Title: ell2.L (RNA polymerase II elongation factor ELL2) in Xenopus laevis

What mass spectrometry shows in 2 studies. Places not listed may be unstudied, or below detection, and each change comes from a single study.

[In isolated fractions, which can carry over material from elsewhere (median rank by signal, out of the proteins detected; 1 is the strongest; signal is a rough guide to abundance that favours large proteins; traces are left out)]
egg extract, chromatin  #180 of 1200 (1 study)

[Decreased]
chromatin-bound proteins from sperm chromatin incubated in Xenopus laevis egg extract; UV-C (2000 J/m2) treated vs untreated sperm chromatin, both in mock-depleted extract: 1.7x (n=4)
chromatin-bound proteins from sperm chromatin incubated in Xenopus laevis egg extract; Polk depletion vs mock depletion, on UV-C treated sperm chromatin: 15x (n=4)

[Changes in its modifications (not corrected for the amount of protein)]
S389 phosphorylation (A0A1L8I1T9): progesterone-matured Xenopus laevis oocytes injected with HA-TRIM21 mRNA; Gwl depletion vs control antibody, 4 h after germinal vesicle breakdown: 7.6x lower (n=5)
T392 phosphorylation (A0A1L8I1T9): progesterone-matured Xenopus laevis oocytes injected with HA-TRIM21 mRNA; Gwl depletion vs control antibody, 4 h after germinal vesicle breakdown: 10x lower (n=5)